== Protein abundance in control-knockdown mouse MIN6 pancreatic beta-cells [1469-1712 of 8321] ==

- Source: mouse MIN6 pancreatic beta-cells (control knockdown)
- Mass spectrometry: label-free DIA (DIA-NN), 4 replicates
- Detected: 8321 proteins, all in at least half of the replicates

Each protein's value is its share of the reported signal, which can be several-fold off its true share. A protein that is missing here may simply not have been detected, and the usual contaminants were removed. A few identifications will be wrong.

{"Rank": 1469, "Symbol": "Nolc1", "Name": "Nucleolar and coiled-body phosphoprotein 1", "Share (ppm)": 140}
{"Rank": 1470, "Symbol": "Mtx2", "Name": "Metaxin-2", "Share (ppm)": 140}
{"Rank": 1471, "Symbol": "Anp32a", "Name": "Acidic leucine-rich nuclear phosphoprotein 32 family member A", "Share (ppm)": 140}
{"Rank": 1472, "Symbol": "Arid1a", "Name": "AT-rich interaction domain 1A", "Share (ppm)": 140}
{"Rank": 1473, "Symbol": "Ndufb9", "Name": "NADH dehydrogenase [ubiquinone] 1 beta subcomplex subunit 9", "Share (ppm)": 140}
{"Rank": 1474, "Symbol": "Bcas2", "Name": "Pre-mRNA-splicing factor SPF27", "Share (ppm)": 140}
{"Rank": 1475, "Symbol": "Tmem65", "Name": "Transmembrane protein 65", "Share (ppm)": 140}
{"Rank": 1476, "Symbol": "Riok3", "Name": "Serine/threonine-protein kinase RIO3", "Share (ppm)": 140}
{"Rank": 1477, "Symbol": "Cog2", "Name": "Conserved oligomeric Golgi complex subunit 2", "Share (ppm)": 140}
{"Rank": 1478, "Symbol": "Ube2v2", "Name": "Ubiquitin-conjugating enzyme E2 variant 2", "Share (ppm)": 140}
{"Rank": 1479, "Symbol": "Atp2b1", "Name": "Plasma membrane calcium-transporting ATPase 1", "Share (ppm)": 140}
{"Rank": 1480, "Symbol": "Gls2", "Name": "Glutaminase liver isoform, mitochondrial", "Share (ppm)": 140}
{"Rank": 1481, "Symbol": "Marcks", "Name": "Myristoylated alanine-rich C-kinase substrate", "Share (ppm)": 140}
{"Rank": 1482, "Symbol": "Sec22a", "Name": "Vesicle-trafficking protein SEC22a", "Share (ppm)": 140}
{"Rank": 1483, "Symbol": "Esyt2", "Name": "Extended synaptotagmin-2", "Share (ppm)": 140}
{"Rank": 1484, "Symbol": "Mrpl44", "Name": "Large ribosomal subunit protein mL44", "Share (ppm)": 140}
{"Rank": 1485, "Symbol": "Chtf18", "Name": "Chromosome transmission fidelity protein 18 homolog", "Share (ppm)": 140}
{"Rank": 1486, "Symbol": "Abce1", "Name": "ATP-binding cassette sub-family E member 1", "Share (ppm)": 140}
{"Rank": 1487, "Symbol": "Kif14", "Name": "Kinesin-like protein KIF14", "Share (ppm)": 140}
{"Rank": 1488, "Symbol": "Aco1", "Name": "Cytoplasmic aconitate hydratase", "Share (ppm)": 140}
{"Rank": 1489, "Symbol": "Cmtr1", "Name": "Cap-specific mRNA (nucleoside-2'-O-)-methyltransferase 1", "Share (ppm)": 140}
{"Rank": 1490, "Symbol": "Cse1l", "Name": "Exportin-2", "Share (ppm)": 140}
{"Rank": 1491, "Symbol": "Vps26b", "Name": "Vacuolar protein sorting-associated protein 26B", "Share (ppm)": 140}
{"Rank": 1492, "Symbol": "Pnp", "Name": "Purine nucleoside phosphorylase", "Share (ppm)": 140}
{"Rank": 1493, "Symbol": "Arl3", "Name": "ADP-ribosylation factor-like protein 3", "Share (ppm)": 140}
{"Rank": 1494, "Symbol": "Tsn", "Name": "Translin", "Share (ppm)": 140}
{"Rank": 1495, "Symbol": "Ndufb8", "Name": "NADH dehydrogenase [ubiquinone] 1 beta subcomplex subunit 8, mitochondrial", "Share (ppm)": 140}
{"Rank": 1496, "Symbol": "Irgq", "Name": "Immunity-related GTPase family Q protein", "Share (ppm)": 140}
{"Rank": 1497, "Symbol": "Vav3", "Name": "Guanine nucleotide exchange factor VAV3", "Share (ppm)": 140}
{"Rank": 1498, "Symbol": "Pmm2", "Name": "Phosphomannomutase 2", "Share (ppm)": 140}
{"Rank": 1499, "Symbol": "Ahcy", "Name": "Adenosylhomocysteinase", "Share (ppm)": 140}
{"Rank": 1500, "Symbol": "Sec63", "Name": "Translocation protein SEC63 homolog", "Share (ppm)": 140}
{"Rank": 1501, "Symbol": "C1galt1", "Name": "Glycoprotein-N-acetylgalactosamine 3-beta-galactosyltransferase 1", "Share (ppm)": 140}
{"Rank": 1502, "Symbol": "Ptpn1", "Name": "Tyrosine-protein phosphatase non-receptor type 1", "Share (ppm)": 140}
{"Rank": 1503, "Symbol": "Enpp5", "Name": "Ectonucleotide pyrophosphatase/phosphodiesterase family member 5", "Share (ppm)": 140}
{"Rank": 1504, "Symbol": "Eif3d", "Name": "Eukaryotic translation initiation factor 3 subunit D", "Share (ppm)": 140}
{"Rank": 1505, "Symbol": "Pcsk1n", "Name": "ProSAAS", "Share (ppm)": 140}
{"Rank": 1506, "Symbol": "Gemin2", "Name": "Gem-associated protein 2", "Share (ppm)": 140}
{"Rank": 1507, "Symbol": "Polr3d", "Name": "DNA-directed RNA polymerase III subunit RPC4", "Share (ppm)": 140}
{"Rank": 1508, "Symbol": "Letm1", "Name": "Mitochondrial proton/calcium exchanger protein", "Share (ppm)": 140}
{"Rank": 1509, "Symbol": "Golt1b", "Name": "Vesicle transport protein GOT1B", "Share (ppm)": 140}
{"Rank": 1510, "Symbol": "Ak1", "Name": "Adenylate kinase isoenzyme 1", "Share (ppm)": 140}
{"Rank": 1511, "Symbol": "Usp5", "Name": "Ubiquitin carboxyl-terminal hydrolase", "Share (ppm)": 140}
{"Rank": 1512, "Symbol": "Timm50", "Name": "Mitochondrial import inner membrane translocase subunit TIM50", "Share (ppm)": 140}
{"Rank": 1513, "Symbol": "Pvr", "Name": "Poliovirus receptor", "Share (ppm)": 140}
{"Rank": 1514, "Symbol": "Q9D8L0", "Name": "Uncharacterized protein C11orf52 homolog", "Share (ppm)": 140}
{"Rank": 1515, "Symbol": "Man2b2", "Name": "Epididymis-specific alpha-mannosidase", "Share (ppm)": 140}
{"Rank": 1516, "Symbol": "Jpt2", "Name": "Jupiter microtubule associated homolog 2", "Share (ppm)": 140}
{"Rank": 1517, "Symbol": "Snrpa1", "Name": "U2 small nuclear ribonucleoprotein A'", "Share (ppm)": 140}
{"Rank": 1518, "Symbol": "Pef1", "Name": "Peflin", "Share (ppm)": 140}
{"Rank": 1519, "Symbol": "Cstf2", "Name": "Cleavage stimulation factor subunit 2", "Share (ppm)": 140}
{"Rank": 1520, "Symbol": "Myg1", "Name": "MYG1 exonuclease", "Share (ppm)": 140}
{"Rank": 1521, "Symbol": "Pja2", "Name": "E3 ubiquitin-protein ligase Praja-2", "Share (ppm)": 140}
{"Rank": 1522, "Symbol": "Coq10b", "Name": "Coenzyme Q-binding protein COQ10 homolog B, mitochondrial", "Share (ppm)": 140}
{"Rank": 1523, "Symbol": "Ctnnd1", "Name": "Catenin delta-1", "Share (ppm)": 140}
{"Rank": 1524, "Symbol": "Atpaf1", "Name": "ATP synthase mitochondrial F1 complex assembly factor 1", "Share (ppm)": 140}
{"Rank": 1525, "Symbol": "Parp9", "Name": "Protein mono-ADP-ribosyltransferase PARP9", "Share (ppm)": 140}
{"Rank": 1526, "Symbol": "C2cd2l", "Name": "Phospholipid transfer protein C2CD2L", "Share (ppm)": 140}
{"Rank": 1527, "Symbol": "Gnai3", "Name": "Guanine nucleotide-binding protein G(i) subunit alpha-3", "Share (ppm)": 140}
{"Rank": 1528, "Symbol": "Nav1", "Name": "Neuron navigator 1", "Share (ppm)": 140}
{"Rank": 1529, "Symbol": "Eif5b", "Name": "Eukaryotic translation initiation factor 5B", "Share (ppm)": 140}
{"Rank": 1530, "Symbol": "Akr1a1", "Name": "Aldo-keto reductase family 1 member A1", "Share (ppm)": 140}
{"Rank": 1531, "Symbol": "Psmd4", "Name": "26S proteasome non-ATPase regulatory subunit 4", "Share (ppm)": 140}
{"Rank": 1532, "Symbol": "Psmb6", "Name": "Proteasome subunit beta type-6", "Share (ppm)": 140}
{"Rank": 1533, "Symbol": "Prrc2c", "Name": "Protein PRRC2C", "Share (ppm)": 130}
{"Rank": 1534, "Symbol": "Hp1bp3", "Name": "Heterochromatin protein 1-binding protein 3", "Share (ppm)": 130}
{"Rank": 1535, "Symbol": "Psme1", "Name": "Proteasome activator complex subunit 1", "Share (ppm)": 130}
{"Rank": 1536, "Symbol": "Polr2b", "Name": "DNA-directed RNA polymerase II subunit RPB2", "Share (ppm)": 130}
{"Rank": 1537, "Symbol": "Gtf3c1", "Name": "General transcription factor 3C polypeptide 1", "Share (ppm)": 130}
{"Rank": 1538, "Symbol": "Map2", "Name": "Microtubule-associated protein 2", "Share (ppm)": 130}
{"Rank": 1539, "Symbol": "Ccar2", "Name": "Cell cycle and apoptosis regulator protein 2", "Share (ppm)": 130}
{"Rank": 1540, "Symbol": "Mrps15", "Name": "Small ribosomal subunit protein uS15m", "Share (ppm)": 130}
{"Rank": 1541, "Symbol": "Ap2a2", "Name": "AP-2 complex subunit alpha-2", "Share (ppm)": 130}
{"Rank": 1542, "Symbol": "Renbp", "Name": "N-acylglucosamine 2-epimerase", "Share (ppm)": 130}
{"Rank": 1543, "Symbol": "Psmd11", "Name": "26S proteasome non-ATPase regulatory subunit 11", "Share (ppm)": 130}
{"Rank": 1544, "Symbol": "Endod1", "Name": "Endonuclease domain-containing 1 protein", "Share (ppm)": 130}
{"Rank": 1545, "Symbol": "Kdm1a", "Name": "Lysine-specific histone demethylase 1A", "Share (ppm)": 130}
{"Rank": 1546, "Symbol": "Tra2a", "Name": "Transformer-2 protein homolog alpha", "Share (ppm)": 130}
{"Rank": 1547, "Symbol": "Psmb2", "Name": "Proteasome subunit beta type-2", "Share (ppm)": 130}
{"Rank": 1548, "Symbol": "Kansl2", "Name": "KAT8 regulatory NSL complex subunit 2", "Share (ppm)": 130}
{"Rank": 1549, "Symbol": "Vbp1", "Name": "Prefoldin subunit 3", "Share (ppm)": 130}
{"Rank": 1550, "Symbol": "Sec11a", "Name": "Signal peptidase complex catalytic subunit SEC11A", "Share (ppm)": 130}
{"Rank": 1551, "Symbol": "Plk1", "Name": "Serine/threonine-protein kinase PLK1", "Share (ppm)": 130}
{"Rank": 1552, "Symbol": "Sf3a2", "Name": "Splicing factor 3a, subunit 2", "Share (ppm)": 130}
{"Rank": 1553, "Symbol": "Kifc1", "Name": "Kinesin-like protein KIFC1", "Share (ppm)": 130}
{"Rank": 1554, "Symbol": "Grpel1", "Name": "GrpE protein homolog 1, mitochondrial", "Share (ppm)": 130}
{"Rank": 1555, "Symbol": "Bcam", "Name": "Basal cell adhesion molecule", "Share (ppm)": 130}
{"Rank": 1556, "Symbol": "Mtnd1", "Name": "NADH-ubiquinone oxidoreductase chain 1", "Share (ppm)": 130}
{"Rank": 1557, "Symbol": "Ahctf1", "Name": "Protein ELYS", "Share (ppm)": 130}
{"Rank": 1558, "Symbol": "Ttc13", "Name": "Tetratricopeptide repeat domain 13", "Share (ppm)": 130}
{"Rank": 1559, "Symbol": "Tdrkh", "Name": "Tudor and KH domain-containing protein", "Share (ppm)": 130}
{"Rank": 1560, "Symbol": "Mrpl12", "Name": "Large ribosomal subunit protein bL12m", "Share (ppm)": 130}
{"Rank": 1561, "Symbol": "Kdm4a", "Name": "Lysine-specific demethylase 4A", "Share (ppm)": 130}
{"Rank": 1562, "Symbol": "Utp6", "Name": "U3 small nucleolar RNA-associated protein 6 homolog", "Share (ppm)": 130}
{"Rank": 1563, "Symbol": "Vps29", "Name": "Vacuolar protein sorting-associated protein 29", "Share (ppm)": 130}
{"Rank": 1564, "Symbol": "Lin7c", "Name": "Protein lin-7 homolog C", "Share (ppm)": 130}
{"Rank": 1565, "Symbol": "Tubg1", "Name": "Tubulin gamma-1 chain", "Share (ppm)": 130}
{"Rank": 1566, "Symbol": "S100a11", "Name": "Protein S100-A11", "Share (ppm)": 130}
{"Rank": 1567, "Symbol": "H1f10", "Name": "H1 histone family, member X", "Share (ppm)": 130}
{"Rank": 1568, "Symbol": "Drg2", "Name": "Developmentally-regulated GTP-binding protein 2", "Share (ppm)": 130}
{"Rank": 1569, "Symbol": "Nans", "Name": "N-acetylneuraminate-9-phosphate synthase", "Share (ppm)": 130}
{"Rank": 1570, "Symbol": "Kars1", "Name": "Lysine--tRNA ligase", "Share (ppm)": 130}
{"Rank": 1571, "Symbol": "Gfus", "Name": "GDP-L-fucose synthase", "Share (ppm)": 130}
{"Rank": 1572, "Symbol": "Gucy2c", "Name": "Guanylyl cyclase C", "Share (ppm)": 130}
{"Rank": 1573, "Symbol": "Elp2", "Name": "Elongator complex protein 2", "Share (ppm)": 130}
{"Rank": 1574, "Symbol": "Bicd1", "Name": "Protein bicaudal D homolog 1", "Share (ppm)": 130}
{"Rank": 1575, "Symbol": "Eif4g3", "Name": "Eukaryotic translation initiation factor 4 gamma, 3", "Share (ppm)": 130}
{"Rank": 1576, "Symbol": "Atl3", "Name": "Atlastin-3", "Share (ppm)": 130}
{"Rank": 1577, "Symbol": "Serpinb6", "Name": "Serpin B6", "Share (ppm)": 130}
{"Rank": 1578, "Symbol": "Rbm8a", "Name": "RNA-binding protein 8A", "Share (ppm)": 130}
{"Rank": 1579, "Symbol": "Tnik", "Name": "non-specific serine/threonine protein kinase", "Share (ppm)": 130}
{"Rank": 1580, "Symbol": "Sarnp", "Name": "SAP domain-containing ribonucleoprotein", "Share (ppm)": 130}
{"Rank": 1581, "Symbol": "Htra2", "Name": "Serine protease HTRA2, mitochondrial", "Share (ppm)": 130}
{"Rank": 1582, "Symbol": "Snap47", "Name": "Synaptosomal-associated protein 47", "Share (ppm)": 130}
{"Rank": 1583, "Symbol": "Trip11", "Name": "Thyroid hormone receptor interactor 11", "Share (ppm)": 130}
{"Rank": 1584, "Symbol": "Hars1", "Name": "Histidine--tRNA ligase, cytoplasmic", "Share (ppm)": 130}
{"Rank": 1585, "Symbol": "Champ1", "Name": "Chromosome alignment-maintaining phosphoprotein 1", "Share (ppm)": 130}
{"Rank": 1586, "Symbol": "Prkaca", "Name": "cAMP-dependent protein kinase catalytic subunit alpha", "Share (ppm)": 130}
{"Rank": 1587, "Symbol": "Top2a", "Name": "DNA topoisomerase 2-alpha", "Share (ppm)": 130}
{"Rank": 1588, "Symbol": "Ociad2", "Name": "OCIA domain-containing protein 2", "Share (ppm)": 130}
{"Rank": 1589, "Symbol": "Iars1", "Name": "Isoleucine--tRNA ligase, cytoplasmic", "Share (ppm)": 130}
{"Rank": 1590, "Symbol": "Armh3", "Name": "Armadillo-like helical domain-containing protein 3", "Share (ppm)": 130}
{"Rank": 1591, "Symbol": "Ubqln4", "Name": "Ubiquilin-4", "Share (ppm)": 130}
{"Rank": 1592, "Symbol": "Cyp51a1", "Name": "Lanosterol 14-alpha demethylase", "Share (ppm)": 130}
{"Rank": 1593, "Symbol": "Plpbp", "Name": "Pyridoxal phosphate homeostasis protein", "Share (ppm)": 130}
{"Rank": 1594, "Symbol": "Pdcd5", "Name": "Programmed cell death protein 5", "Share (ppm)": 130}
{"Rank": 1595, "Symbol": "Syne2", "Name": "Nesprin-2", "Share (ppm)": 130}
{"Rank": 1596, "Symbol": "Lsm4", "Name": "U6 snRNA-associated Sm-like protein LSm4", "Share (ppm)": 130}
{"Rank": 1597, "Symbol": "Ctnna2", "Name": "Catenin alpha-2", "Share (ppm)": 130}
{"Rank": 1598, "Symbol": "Clint1", "Name": "Clathrin interactor 1", "Share (ppm)": 130}
{"Rank": 1599, "Symbol": "Eefsec", "Name": "Selenocysteine-specific elongation factor", "Share (ppm)": 130}
{"Rank": 1600, "Symbol": "Itgb1", "Name": "Integrin beta-1", "Share (ppm)": 130}
{"Rank": 1601, "Symbol": "Orc3", "Name": "Origin recognition complex subunit 3", "Share (ppm)": 130}
{"Rank": 1602, "Symbol": "Hectd1", "Name": "E3 ubiquitin-protein ligase", "Share (ppm)": 130}
{"Rank": 1603, "Symbol": "Ramac", "Name": "RNA guanine-N7 methyltransferase activating subunit", "Share (ppm)": 130}
{"Rank": 1604, "Symbol": "Asns", "Name": "Asparagine synthetase [glutamine-hydrolyzing]", "Share (ppm)": 130}
{"Rank": 1605, "Symbol": "Cept1", "Name": "Choline/ethanolaminephosphotransferase 1", "Share (ppm)": 130}
{"Rank": 1606, "Symbol": "Afg3l2", "Name": "Mitochondrial inner membrane m-AAA protease component AFG3L2", "Share (ppm)": 130}
{"Rank": 1607, "Symbol": "Rdh10", "Name": "Retinol dehydrogenase 10", "Share (ppm)": 130}
{"Rank": 1608, "Symbol": "Pbk", "Name": "Lymphokine-activated killer T-cell-originated protein kinase", "Share (ppm)": 130}
{"Rank": 1609, "Symbol": "Rer1", "Name": "Protein RER1", "Share (ppm)": 130}
{"Rank": 1610, "Symbol": "Wdr1", "Name": "WD repeat-containing protein 1", "Share (ppm)": 130}
{"Rank": 1611, "Symbol": "Cdc26", "Name": "Anaphase-promoting complex subunit CDC26", "Share (ppm)": 130}
{"Rank": 1612, "Symbol": "Klc1", "Name": "Kinesin light chain", "Share (ppm)": 130}
{"Rank": 1613, "Symbol": "Mcfd2", "Name": "Multiple coagulation factor deficiency protein 2 homolog", "Share (ppm)": 130}
{"Rank": 1614, "Symbol": "Dicer1", "Name": "Endoribonuclease Dicer", "Share (ppm)": 130}
{"Rank": 1615, "Symbol": "Slc4a7", "Name": "Anion exchange protein", "Share (ppm)": 130}
{"Rank": 1616, "Symbol": "Aurka", "Name": "Aurora kinase A", "Share (ppm)": 130}
{"Rank": 1617, "Symbol": "Ldhd", "Name": "Probable D-lactate dehydrogenase, mitochondrial", "Share (ppm)": 130}
{"Rank": 1618, "Symbol": "Usp48", "Name": "Ubiquitin carboxyl-terminal hydrolase 48", "Share (ppm)": 130}
{"Rank": 1619, "Symbol": "Ctbp2", "Name": "C-terminal-binding protein 2", "Share (ppm)": 130}
{"Rank": 1620, "Symbol": "Ptprf", "Name": "Receptor-type tyrosine-protein phosphatase F", "Share (ppm)": 130}
{"Rank": 1621, "Symbol": "Coro2b", "Name": "Coronin-2B", "Share (ppm)": 130}
{"Rank": 1622, "Symbol": "Nudt2", "Name": "Bis(5'-nucleosyl)-tetraphosphatase [asymmetrical]", "Share (ppm)": 130}
{"Rank": 1623, "Symbol": "Gm20521", "Name": "Predicted gene 20521", "Share (ppm)": 130}
{"Rank": 1624, "Symbol": "Abhd14b", "Name": "Putative protein-lysine deacylase ABHD14B", "Share (ppm)": 130}
{"Rank": 1625, "Symbol": "Bcr", "Name": "Breakpoint cluster region protein", "Share (ppm)": 130}
{"Rank": 1626, "Symbol": "Ewsr1", "Name": "RNA-binding protein EWS", "Share (ppm)": 130}
{"Rank": 1627, "Symbol": "Tfip11", "Name": "Tuftelin-interacting protein 11", "Share (ppm)": 130}
{"Rank": 1628, "Symbol": "Trpc4ap", "Name": "Short transient receptor potential channel 4-associated protein", "Share (ppm)": 130}
{"Rank": 1629, "Symbol": "Map1lc3b", "Name": "Microtubule-associated protein 1 light chain 3 beta", "Share (ppm)": 130}
{"Rank": 1630, "Symbol": "Arhgap1", "Name": "Rho GTPase-activating protein 1", "Share (ppm)": 130}
{"Rank": 1631, "Symbol": "Slc25a10", "Name": "Mitochondrial dicarboxylate carrier", "Share (ppm)": 130}
{"Rank": 1632, "Symbol": "Kif11", "Name": "Kinesin-like protein KIF11", "Share (ppm)": 130}
{"Rank": 1633, "Symbol": "Ncam1", "Name": "Neural cell adhesion molecule 1", "Share (ppm)": 130}
{"Rank": 1634, "Symbol": "Myo5a", "Name": "Unconventional myosin-Va", "Share (ppm)": 130}
{"Rank": 1635, "Symbol": "Cope", "Name": "Coatomer subunit epsilon", "Share (ppm)": 130}
{"Rank": 1636, "Symbol": "Clip2", "Name": "CAP-Gly domain-containing linker protein 2", "Share (ppm)": 130}
{"Rank": 1637, "Symbol": "Gigyf2", "Name": "GRB10-interacting GYF protein 2", "Share (ppm)": 130}
{"Rank": 1638, "Symbol": "Fbxw11", "Name": "F-box/WD repeat-containing protein 11", "Share (ppm)": 130}
{"Rank": 1639, "Symbol": "Wdr91", "Name": "WD repeat-containing protein 91", "Share (ppm)": 130}
{"Rank": 1640, "Symbol": "Crkl", "Name": "Crk-like protein", "Share (ppm)": 130}
{"Rank": 1641, "Symbol": "Top1", "Name": "DNA topoisomerase 1", "Share (ppm)": 120}
{"Rank": 1642, "Symbol": "Dhx29", "Name": "ATP-dependent RNA helicase DHX29", "Share (ppm)": 120}
{"Rank": 1643, "Symbol": "Cep170b", "Name": "Centrosomal protein of 170 kDa protein B", "Share (ppm)": 120}
{"Rank": 1644, "Symbol": "Supt6h", "Name": "Transcription elongation factor SPT6", "Share (ppm)": 120}
{"Rank": 1645, "Symbol": "Ctdnep1", "Name": "CTD nuclear envelope phosphatase 1", "Share (ppm)": 120}
{"Rank": 1646, "Symbol": "Arpc1b", "Name": "Actin-related protein 2/3 complex subunit 1B", "Share (ppm)": 120}
{"Rank": 1647, "Symbol": "Aldh7a1", "Name": "Alpha-aminoadipic semialdehyde dehydrogenase", "Share (ppm)": 120}
{"Rank": 1648, "Symbol": "Lats1", "Name": "Serine/threonine-protein kinase LATS1", "Share (ppm)": 120}
{"Rank": 1649, "Symbol": "Acaca", "Name": "Acetyl-CoA carboxylase 1", "Share (ppm)": 120}
{"Rank": 1650, "Symbol": "Prox1", "Name": "Prospero homeobox protein 1", "Share (ppm)": 120}
{"Rank": 1651, "Symbol": "Sun1", "Name": "SUN domain-containing protein 1", "Share (ppm)": 120}
{"Rank": 1652, "Symbol": "Rnh1", "Name": "Ribonuclease inhibitor", "Share (ppm)": 120}
{"Rank": 1653, "Symbol": "Vars1", "Name": "Valine--tRNA ligase", "Share (ppm)": 120}
{"Rank": 1654, "Symbol": "Nacad", "Name": "NAC-alpha domain-containing protein 1", "Share (ppm)": 120}
{"Rank": 1655, "Symbol": "Nxf1", "Name": "Nuclear RNA export factor 1", "Share (ppm)": 120}
{"Rank": 1656, "Symbol": "Hint2", "Name": "Adenosine 5'-monophosphoramidase HINT2", "Share (ppm)": 120}
{"Rank": 1657, "Symbol": "Eif4g1", "Name": "Eukaryotic translation initiation factor 4 gamma 1", "Share (ppm)": 120}
{"Rank": 1658, "Symbol": "Znfx1", "Name": "NFX1-type zinc finger-containing protein 1", "Share (ppm)": 120}
{"Rank": 1659, "Symbol": "Nup93", "Name": "Nuclear pore complex protein Nup93", "Share (ppm)": 120}
{"Rank": 1660, "Symbol": "Gsto1", "Name": "Glutathione S-transferase omega-1", "Share (ppm)": 120}
{"Rank": 1661, "Symbol": "Ctnna1", "Name": "Catenin alpha-1", "Share (ppm)": 120}
{"Rank": 1662, "Symbol": "Casp7", "Name": "Caspase-7", "Share (ppm)": 120}
{"Rank": 1663, "Symbol": "Ndufa6", "Name": "NADH dehydrogenase [ubiquinone] 1 alpha subcomplex subunit 6", "Share (ppm)": 120}
{"Rank": 1664, "Symbol": "Dnmt1", "Name": "DNA (cytosine-5)-methyltransferase 1", "Share (ppm)": 120}
{"Rank": 1665, "Symbol": "Hdac6", "Name": "Protein deacetylase HDAC6", "Share (ppm)": 120}
{"Rank": 1666, "Symbol": "Tln1", "Name": "Talin-1", "Share (ppm)": 120}
{"Rank": 1667, "Symbol": "Ckap5", "Name": "Cytoskeleton-associated protein 5", "Share (ppm)": 120}
{"Rank": 1668, "Symbol": "Ranbp2", "Name": "E3 SUMO-protein ligase RanBP2", "Share (ppm)": 120}
{"Rank": 1669, "Symbol": "Zfpl1", "Name": "Zinc finger protein-like 1", "Share (ppm)": 120}
{"Rank": 1670, "Symbol": "Nsdhl", "Name": "Sterol-4-alpha-carboxylate 3-dehydrogenase, decarboxylating", "Share (ppm)": 120}
{"Rank": 1671, "Symbol": "Rasal2", "Name": "RAS protein activator like 2", "Share (ppm)": 120}
{"Rank": 1672, "Symbol": "Hpdl", "Name": "4-hydroxyphenylpyruvate dioxygenase-like protein", "Share (ppm)": 120}
{"Rank": 1673, "Symbol": "Cers5", "Name": "Ceramide synthase 5", "Share (ppm)": 120}
{"Rank": 1674, "Symbol": "Cog6", "Name": "Conserved oligomeric Golgi complex subunit 6", "Share (ppm)": 120}
{"Rank": 1675, "Symbol": "Acbd5", "Name": "Acyl-CoA-binding domain-containing protein 5", "Share (ppm)": 120}
{"Rank": 1676, "Symbol": "Dpf2", "Name": "Zinc finger protein ubi-d4", "Share (ppm)": 120}
{"Rank": 1677, "Symbol": "Slc12a7", "Name": "Solute carrier family 12 member 7", "Share (ppm)": 120}
{"Rank": 1678, "Symbol": "Ddx19b", "Name": "RNA helicase", "Share (ppm)": 120}
{"Rank": 1679, "Symbol": "Sqor", "Name": "Sulfide:quinone oxidoreductase, mitochondrial", "Share (ppm)": 120}
{"Rank": 1680, "Symbol": "Slc2a2", "Name": "Solute carrier family 2, facilitated glucose transporter member 2", "Share (ppm)": 120}
{"Rank": 1681, "Symbol": "Selenof", "Name": "Selenoprotein F", "Share (ppm)": 120}
{"Rank": 1682, "Symbol": "Gstm5", "Name": "Glutathione S-transferase Mu 5", "Share (ppm)": 120}
{"Rank": 1683, "Symbol": "Foxp4", "Name": "Forkhead box protein P4", "Share (ppm)": 120}
{"Rank": 1684, "Symbol": "Tcf20", "Name": "Transcription factor 20", "Share (ppm)": 120}
{"Rank": 1685, "Symbol": "Ubr4", "Name": "E3 ubiquitin-protein ligase UBR4", "Share (ppm)": 120}
{"Rank": 1686, "Symbol": "Nop56", "Name": "Nucleolar protein 56", "Share (ppm)": 120}
{"Rank": 1687, "Symbol": "Cog5", "Name": "Conserved oligomeric Golgi complex subunit 5", "Share (ppm)": 120}
{"Rank": 1688, "Symbol": "Vps53", "Name": "Vacuolar protein sorting-associated protein 53 homolog", "Share (ppm)": 120}
{"Rank": 1689, "Symbol": "Cpsf4", "Name": "Cleavage and polyadenylation specificity factor subunit 4", "Share (ppm)": 120}
{"Rank": 1690, "Symbol": "Vwa5b2", "Name": "von Willebrand factor A domain-containing protein 5B2", "Share (ppm)": 120}
{"Rank": 1691, "Symbol": "Myo18a", "Name": "Unconventional myosin-XVIIIa", "Share (ppm)": 120}
{"Rank": 1692, "Symbol": "Morc3", "Name": "MORC family CW-type zinc finger protein 3", "Share (ppm)": 120}
{"Rank": 1693, "Symbol": "Nedd8", "Name": "Ubiquitin-like protein NEDD8", "Share (ppm)": 120}
{"Rank": 1694, "Symbol": "Topbp1", "Name": "DNA topoisomerase 2-binding protein 1", "Share (ppm)": 120}
{"Rank": 1695, "Symbol": "Anxa7", "Name": "Annexin A7", "Share (ppm)": 120}
{"Rank": 1696, "Symbol": "Slc39a6", "Name": "Zinc transporter ZIP6", "Share (ppm)": 120}
{"Rank": 1697, "Symbol": "Tent5a", "Name": "Terminal nucleotidyltransferase 5A", "Share (ppm)": 120}
{"Rank": 1698, "Symbol": "Actr1a", "Name": "Alpha-centractin", "Share (ppm)": 120}
{"Rank": 1699, "Symbol": "Cstf3", "Name": "Cleavage stimulation factor subunit 3", "Share (ppm)": 120}
{"Rank": 1700, "Symbol": "Dnajc2", "Name": "DnaJ homolog subfamily C member 2", "Share (ppm)": 120}
{"Rank": 1701, "Symbol": "Gstz1", "Name": "Maleylacetoacetate isomerase", "Share (ppm)": 120}
{"Rank": 1702, "Symbol": "Rbbp4", "Name": "Histone-binding protein RBBP4", "Share (ppm)": 120}
{"Rank": 1703, "Symbol": "Ankrd44", "Name": "Serine/threonine-protein phosphatase 6 regulatory ankyrin repeat subunit B", "Share (ppm)": 120}
{"Rank": 1704, "Symbol": "Robo2", "Name": "Roundabout homolog 2", "Share (ppm)": 120}
{"Rank": 1705, "Symbol": "Nipa1", "Name": "Magnesium transporter NIPA1", "Share (ppm)": 120}
{"Rank": 1706, "Symbol": "Nedd4", "Name": "E3 ubiquitin-protein ligase NEDD4", "Share (ppm)": 120}
{"Rank": 1707, "Symbol": "Igf2r", "Name": "Cation-independent mannose-6-phosphate receptor", "Share (ppm)": 120}
{"Rank": 1708, "Symbol": "Gsk3b", "Name": "Glycogen synthase kinase-3 beta", "Share (ppm)": 120}
{"Rank": 1709, "Symbol": "Vps35", "Name": "Vacuolar protein sorting-associated protein 35", "Share (ppm)": 120}
{"Rank": 1710, "Symbol": "Tmem126a", "Name": "Transmembrane protein 126A", "Share (ppm)": 120}
{"Rank": 1711, "Symbol": "Pold1", "Name": "DNA polymerase delta catalytic subunit", "Share (ppm)": 120}
{"Rank": 1712, "Symbol": "Abhd16a", "Name": "Phosphatidylserine lipase ABHD16A", "Share (ppm)": 120}